== Proteome of a diploid wine yeast (Saccharomyces cerevisiae) fermenting natural white grape must (rows 1–220 of 881) ==

The parental diploid wine strain was inoculated into pasteurized natural white grape must in sealed flasks that limit oxygen, mimicking wine fermentation. Growth was followed by weight loss from released carbon dioxide, and cells were harvested at mid-exponential phase for whole-cell protein measurement.

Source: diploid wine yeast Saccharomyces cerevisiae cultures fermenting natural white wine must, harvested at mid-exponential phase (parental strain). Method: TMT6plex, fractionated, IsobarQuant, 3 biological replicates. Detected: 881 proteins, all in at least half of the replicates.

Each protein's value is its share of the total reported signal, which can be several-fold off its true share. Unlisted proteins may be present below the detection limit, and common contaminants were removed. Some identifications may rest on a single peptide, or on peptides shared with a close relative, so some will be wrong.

1. TDH1 (Glyceraldehyde-3-phosphate dehydrogenase 1)  68000 ppm
2. YGP1 (Protein YGP1)  34000 ppm
3. TPI1 (Triosephosphate isomerase)  30000 ppm
4. CDC19 (Pyruvate kinase 1)  26000 ppm
5. ENO1 (Enolase 1)  20000 ppm
6. TEF1 (Elongation factor 1-alpha)  19000 ppm
7. PDC1 (Pyruvate decarboxylase isozyme 1)  17000 ppm
8. MET6 (5-methyltetrahydropteroyltriglutamate--homocysteine methyltransferase)  17000 ppm
9. PST1 (Cell wall mannoprotein PST1)  14000 ppm
10. OYE2 (NADPH dehydrogenase 2)  14000 ppm
11. ENO2 (Enolase 2)  13000 ppm
12. PLB2 (Lysophospholipase 2)  12000 ppm
13. GDH1 (NADP-specific glutamate dehydrogenase 1)  11000 ppm
14. TDH2 (Glyceraldehyde-3-phosphate dehydrogenase 2)  10000 ppm
15. PGK1 (Phosphoglycerate kinase)  10000 ppm
16. RPS31 (Ubiquitin-ribosomal protein eS31 fusion protein)  9700 ppm
17. LEU2 (3-isopropylmalate dehydrogenase)  9700 ppm
18. PGM2 (Phosphoglucomutase 2)  9700 ppm
19. FBA1 (Fructose-bisphosphate aldolase)  8700 ppm
20. SIP18 (Protein SIP18)  8400 ppm
21. BGL2 (Glucan 1,3-beta-glucosidase)  8000 ppm
22. GPM1 (Phosphoglycerate mutase 1)  7900 ppm
23. HRI1 (Protein HRI1)  7500 ppm
24. HSP31 (Glutathione-independent glyoxalase HSP31)  7000 ppm
25. ADH1 (Alcohol dehydrogenase 1)  6800 ppm
26. RPL4A (Large ribosomal subunit protein uL4A)  6700 ppm
27. HSP26 (Heat shock protein 26)  6600 ppm
28. GAS1 (1,3-beta-glucanosyltransferase GAS1)  6600 ppm
29. PGI1 (Glucose-6-phosphate isomerase)  6000 ppm
30. RPL3 (Large ribosomal subunit protein uL3)  5300 ppm
31. PFK1 (ATP-dependent 6-phosphofructokinase subunit alpha)  5300 ppm
32. FAS2 (Fatty acid synthase subunit alpha)  5200 ppm
33. PMA1 (Plasma membrane ATPase 1)  5100 ppm
34. RAS2 (Ras-like protein 2)  5000 ppm
35. TAL1 (Transaldolase)  5000 ppm
36. SUC2 (Invertase 2)  4800 ppm
37. TDH3 (Glyceraldehyde-3-phosphate dehydrogenase 3)  4700 ppm
38. COY1 (Protein CASP)  4600 ppm
39. EGD1 (Nascent polypeptide-associated complex subunit beta-1)  4600 ppm
40. YPR1 (Aldehyde reductase YPR1)  4500 ppm
41. AHP1 (Peroxiredoxin AHP1)  4400 ppm
42. IPP1 (Inorganic pyrophosphatase)  4400 ppm
43. SOD1 (Superoxide dismutase [Cu-Zn])  4000 ppm
44. HXK1 (Hexokinase-1)  3900 ppm
45. EFT1 (Elongation factor 2)  3600 ppm
46. SAM2 (S-adenosylmethionine synthase 2)  3500 ppm
47. PHO3 (Constitutive acid phosphatase)  3500 ppm
48. RPS23A (Small ribosomal subunit protein uS12A)  3500 ppm
49. FMP16 (Protein FMP16, mitochondrial)  3400 ppm, found in 2 of 3
50. HOM6 (Homoserine dehydrogenase)  3400 ppm
51. STM1 (Suppressor protein STM1)  3400 ppm
52. SSB1 (Ribosome-associated molecular chaperone SSB1)  3400 ppm, found in 2 of 3
53. NPT1 (Nicotinate phosphoribosyltransferase)  3300 ppm
54. YLR179C (Uncharacterized protein YLR179C)  3200 ppm
55. ABP1 (Actin-binding protein)  3200 ppm
56. TMA7 (Translation machinery-associated protein 7)  3100 ppm
57. RPL14A (Large ribosomal subunit protein eL14A)  3100 ppm
58. RPS4A (Small ribosomal subunit protein eS4A)  3100 ppm
59. TRX2 (Thioredoxin-2)  3100 ppm
60. GLG1 (Glycogenin-1)  3000 ppm
61. URA3 (Orotidine 5'-phosphate decarboxylase)  3000 ppm
62. SAH1 (Adenosylhomocysteinase)  3000 ppm
63. NTF2 (Nuclear transport factor 2)  3000 ppm
64. ADE3 (C-1-tetrahydrofolate synthase, cytoplasmic)  2900 ppm
65. TSA2 (Peroxiredoxin TSA2)  2900 ppm
66. ZEO1 (Protein ZEO1)  2900 ppm
67. YEF3 (Elongation factor 3A)  2900 ppm
68. HSP12 (12 kDa heat shock protein)  2800 ppm, found in 2 of 3
69. HEM13 (Oxygen-dependent coproporphyrinogen-III oxidase)  2600 ppm
70. GRE3 (NADPH-dependent aldose reductase GRE3)  2600 ppm
71. RIB3 (3,4-dihydroxy-2-butanone 4-phosphate synthase)  2600 ppm
72. CMD1 (Calmodulin)  2600 ppm
73. PFK2 (ATP-dependent 6-phosphofructokinase subunit beta)  2600 ppm
74. RPL5 (Large ribosomal subunit protein uL18)  2600 ppm
75. HSP60 (Heat shock protein 60, mitochondrial)  2500 ppm
76. YCP4 (Flavoprotein-like protein YCP4)  2500 ppm
77. VMA1 (V-type proton ATPase catalytic subunit A)  2500 ppm
78. WTM1 (Transcriptional modulator WTM1)  2500 ppm
79. RPS25B (Small ribosomal subunit protein eS25B)  2400 ppm
80. RPS16A (Small ribosomal subunit protein uS9A)  2400 ppm
81. YPR127W (Putative pyridoxal reductase)  2400 ppm
82. RPS1B (Small ribosomal subunit protein eS1B)  2400 ppm, found in 2 of 3
83. VMA4 (V-type proton ATPase subunit E)  2400 ppm
84. TSA1 (Peroxiredoxin TSA1)  2400 ppm
85. HSP78 (Heat shock protein 78, mitochondrial)  2400 ppm, found in 2 of 3
86. YSA1 (ADP-ribose pyrophosphatase)  2300 ppm
87. RPL24B (Large ribosomal subunit protein eL24B)  2300 ppm, found in 2 of 3
88. ADO1 (Adenosine kinase)  2300 ppm
89. HXK2 (Hexokinase-2)  2300 ppm
90. SSC1 (Import motor subunit, mitochondrial)  2300 ppm
91. NPC2 (Phosphatidylglycerol/phosphatidylinositol transfer protein)  2300 ppm
92. MBF1 (Multiprotein-bridging factor 1)  2200 ppm
93. APE3 (Aminopeptidase Y)  2200 ppm
94. FPR1 (FK506-binding protein 1)  2200 ppm
95. RPL26B (Large ribosomal subunit protein uL24B)  2200 ppm
96. KAR2 (Endoplasmic reticulum chaperone BiP)  2200 ppm
97. PLB1 (Lysophospholipase 1)  2100 ppm
98. YMR099C (Glucose-6-phosphate 1-epimerase)  2100 ppm
99. RPL15A (Large ribosomal subunit protein eL15A)  2100 ppm
100. RPP0 (Large ribosomal subunit protein uL10)  2100 ppm
101. RPS27A (Small ribosomal subunit protein eS27A)  2100 ppm
102. GRX1 (Glutaredoxin-1)  2100 ppm
103. APE2 (Aminopeptidase 2, mitochondrial)  2100 ppm
104. SUP35 (Eukaryotic peptide chain release factor GTP-binding subunit)  2000 ppm
105. LAT1 (Dihydrolipoyllysine-residue acetyltransferase component of pyruvate dehydrogenase complex, mitochondrial)  2000 ppm
106. SCS2 (Vesicle-associated membrane protein-associated protein SCS2)  2000 ppm
107. TRX1 (Thioredoxin-1)  2000 ppm
108. FUR1 (Uracil phosphoribosyltransferase)  2000 ppm
109. ACO1 (Aconitate hydratase, mitochondrial)  2000 ppm
110. MET17 (Homocysteine/cysteine synthase)  2000 ppm
111. RPL16B (Large ribosomal subunit protein uL13B)  1900 ppm
112. CPR1 (Peptidyl-prolyl cis-trans isomerase)  1900 ppm
113. LPD1 (Dihydrolipoyl dehydrogenase, mitochondrial)  1900 ppm
114. FAS1 (Fatty acid synthase subunit beta)  1900 ppm
115. RPS26A (Small ribosomal subunit protein eS26A)  1900 ppm
116. UGA1 (4-aminobutyrate aminotransferase)  1900 ppm
117. ADK1 (Adenylate kinase)  1900 ppm
118. RPL10 (Large ribosomal subunit protein uL16)  1900 ppm
119. GLK1 (Glucokinase-1)  1800 ppm
120. OYE3 (NADPH dehydrogenase 3)  1800 ppm
121. RPS15 (Small ribosomal subunit protein uS19)  1800 ppm
122. PRB1 (Cerevisin)  1800 ppm
123. CRH1 (Congo red hypersensitive protein 1)  1800 ppm
124. HHF1 (Histone H4)  1800 ppm
125. CWP1 (Cell wall protein CWP1)  1800 ppm
126. SCW4 (Probable family 17 glucosidase SCW4)  1800 ppm
127. PHO5 (Repressible acid phosphatase)  1700 ppm
128. PEP4 (Saccharopepsin)  1700 ppm
129. TIR3 (Cell wall protein TIR3)  1700 ppm, found in 2 of 3
130. HTB1 (Histone H2B.1)  1700 ppm, found in 2 of 3
131. ACT1 (Actin)  1700 ppm
132. LYS9 (Saccharopine dehydrogenase [NADP(+), L-glutamate-forming])  1600 ppm
133. ATP1 (ATP synthase subunit alpha, mitochondrial)  1600 ppm
134. RPS11A (Small ribosomal subunit protein uS17A)  1600 ppm
135. RPL21A (Large ribosomal subunit protein eL21A)  1600 ppm
136. LEU4 (2-isopropylmalate synthase)  1600 ppm
137. ACC1 (Acetyl-CoA carboxylase)  1600 ppm
138. YPT7 (Ypt/Rab-type GTPase YPT7)  1600 ppm
139. RPS0B (Small ribosomal subunit protein uS2B)  1600 ppm
140. HMF1 (Protein HMF1)  1600 ppm
141. YDL124W (NADPH-dependent alpha-keto amide reductase)  1500 ppm
142. ADE57 (Bifunctional purine biosynthetic protein ADE5,7)  1500 ppm
143. TMA19 (Translationally-controlled tumor protein homolog)  1500 ppm
144. RPS6A (Small ribosomal subunit protein eS6A)  1500 ppm
145. VMA2 (V-type proton ATPase subunit B)  1500 ppm
146. YNL134C (Uncharacterized protein YNL134C)  1400 ppm, found in 2 of 3
147. ERG1 (Squalene epoxidase ERG1)  1400 ppm
148. DSE4 (Glucan endo-1,3-beta-D-glucosidase 1)  1400 ppm
149. RPL13B (Large ribosomal subunit protein eL13B)  1400 ppm
150. YGR201C (Putative elongation factor 1 gamma homolog)  1400 ppm
151. RPS20 (Small ribosomal subunit protein uS10)  1400 ppm
152. PSA1 (Mannose-1-phosphate guanyltransferase)  1400 ppm
153. RPS2 (Small ribosomal subunit protein uS5)  1400 ppm
154. RPS9A (Small ribosomal subunit protein uS4A)  1400 ppm
155. ARA1 (D-arabinose dehydrogenase [NAD(P)+] heavy chain)  1400 ppm
156. FUN12 (Eukaryotic translation initiation factor 5B)  1400 ppm
157. VMA8 (V-type proton ATPase subunit D)  1400 ppm
158. TRR1 (Thioredoxin reductase 1)  1400 ppm
159. SEC4 (Ras-related protein SEC4)  1300 ppm
160. COF1 (Cofilin)  1300 ppm, found in 2 of 3
161. BNA6 (Nicotinate-nucleotide pyrophosphorylase [carboxylating])  1300 ppm
162. URA1 (Dihydroorotate dehydrogenase (fumarate))  1300 ppm
163. LYS12 (Homoisocitrate dehydrogenase, mitochondrial)  1300 ppm
164. AAT2 (Aspartate aminotransferase, cytoplasmic)  1300 ppm
165. PAI3 (Protease A inhibitor 3)  1300 ppm
166. SSE1 (Heat shock protein homolog SSE1)  1300 ppm
167. HSP104 (Heat shock protein 104)  1300 ppm
168. TPM1 (Tropomyosin-1)  1300 ppm
169. ECM33 (Cell wall protein ECM33)  1300 ppm
170. ERG13 (Hydroxymethylglutaryl-CoA synthase)  1300 ppm
171. HBN1 (Putative nitroreductase HBN1)  1300 ppm
172. ASC1 (Small ribosomal subunit protein RACK1)  1300 ppm
173. RPS3 (Small ribosomal subunit protein uS3)  1200 ppm
174. RPL2A (Large ribosomal subunit protein uL2A)  1200 ppm
175. TIF4631 (Eukaryotic initiation factor 4F subunit p150)  1200 ppm
176. DPS1 (Aspartate--tRNA ligase, cytoplasmic)  1200 ppm
177. URA2 (Multifunctional protein URA2)  1200 ppm
178. HOG1 (Mitogen-activated protein kinase HOG1)  1200 ppm, found in 2 of 3
179. YPT1 (GTP-binding protein YPT1)  1200 ppm
180. DAK1 (Dihydroxyacetone kinase 1)  1200 ppm
181. VMA5 (V-type proton ATPase subunit C)  1200 ppm
182. AIM21 (Altered inheritance of mitochondria protein 21)  1200 ppm
183. HOM2 (Aspartate-semialdehyde dehydrogenase)  1100 ppm
184. SCP160 (Protein SCP160)  1100 ppm
185. GUS1 (Glutamate--tRNA ligase, cytoplasmic)  1100 ppm
186. GPD1 (Glycerol-3-phosphate dehydrogenase [NAD(+)] 1)  1100 ppm
187. MMF1 (Protein MMF1, mitochondrial)  1100 ppm
188. SAM1 (S-adenosylmethionine synthase 1)  1100 ppm, found in 2 of 3
189. GLN1 (Glutamine synthetase)  1100 ppm
190. CST6 (ATF/CREB activator 2)  1100 ppm, found in 2 of 3
191. ERG6 (Sterol 24-C-methyltransferase ERG6)  1100 ppm
192. RPL18A (Large ribosomal subunit protein eL18A)  1000 ppm
193. TOH1 (Probable circularly permuted 1,3-beta-glucanase YJL171C)  1000 ppm
194. CPR5 (Peptidyl-prolyl cis-trans isomerase D)  970 ppm, found in 2 of 3
195. RPL32 (Large ribosomal subunit protein eL32)  970 ppm
196. TIF1 (ATP-dependent RNA helicase eIF4A)  970 ppm
197. GRE2 (NADPH-dependent methylglyoxal reductase GRE2)  960 ppm
198. EMI2 (Putative glucokinase-2)  950 ppm
199. OM45 (Mitochondrial outer membrane protein OM45)  950 ppm
200. ACP1 (Acyl carrier protein, mitochondrial)  940 ppm
201. GND1 (6-phosphogluconate dehydrogenase, decarboxylating 1)  910 ppm
202. SER3 (D-3-phosphoglycerate dehydrogenase 1)  910 ppm
203. MIA40 (Mitochondrial intermembrane space import and assembly protein 40)  900 ppm
204. CYS3 (Cystathionine gamma-lyase)  900 ppm
205. RPL33A (Large ribosomal subunit protein eL33A)  900 ppm
206. ACS2 (Acetyl-coenzyme A synthetase 2)  900 ppm
207. BFR1 (Nuclear segregation protein BFR1)  900 ppm
208. RTS1 (Serine/threonine-protein phosphatase 2A 56 kDa regulatory subunit delta isoform)  890 ppm
209. STI1 (Heat shock protein STI1)  890 ppm
210. THR4 (Threonine synthase)  860 ppm
211. PST2 (Protoplast secreted protein 2)  860 ppm, found in 2 of 3
212. ASN1 (Asparagine synthetase [glutamine-hydrolyzing] 1)  860 ppm
213. SUI2 (Eukaryotic translation initiation factor 2 subunit alpha)  840 ppm
214. YNK1 (Nucleoside diphosphate kinase)  840 ppm
215. PDI1 (Protein disulfide-isomerase)  840 ppm
216. ARG1 (Argininosuccinate synthase)  840 ppm
217. ARO8 (Aromatic/aminoadipate aminotransferase 1)  830 ppm, found in 2 of 3
218. ADE1 (Phosphoribosylaminoimidazole-succinocarboxamide synthase)  820 ppm
219. DEF1 (RNA polymerase II degradation factor 1)  820 ppm
220. RPL6B (Large ribosomal subunit protein eL6B)  810 ppm

Glycolytic and fermentative enzymes dominate the top, including glyceraldehyde-3-phosphate dehydrogenases, triosephosphate isomerase, pyruvate kinase, enolases, pyruvate decarboxylase PDC1 and alcohol dehydrogenase ADH1, as expected for sugar fermentation. Stress- and stationary-phase-associated proteins (YGP1, SIP18, HSP26) and cell wall proteins (PST1, GAS1, BGL2) are also abundant.